Title: MAK31 – N-alpha-acetyltransferase 38, NatC auxiliary subunit in Saccharomyces cerevisiae

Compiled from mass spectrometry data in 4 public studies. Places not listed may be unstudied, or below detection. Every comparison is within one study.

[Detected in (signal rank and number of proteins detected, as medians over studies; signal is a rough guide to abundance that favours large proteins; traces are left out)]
cultured cells [#2800 of 4500 (2 studies, 2700 to 2900)]

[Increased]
Saccharomyces cerevisiae W303-derived yeast cells | atg13 deletion vs wild type, both under nitrogen starvation | 1.8× (n=3)
Saccharomyces cerevisiae W303-derived yeast cells | atg13 pho81 double deletion vs wild type, both under nitrogen starvation | 1.9× (n=3)

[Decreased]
soluble fraction of Saccharomyces cerevisiae cultures | 46 °C for 10 min vs 25 °C | 3.8× (n=3)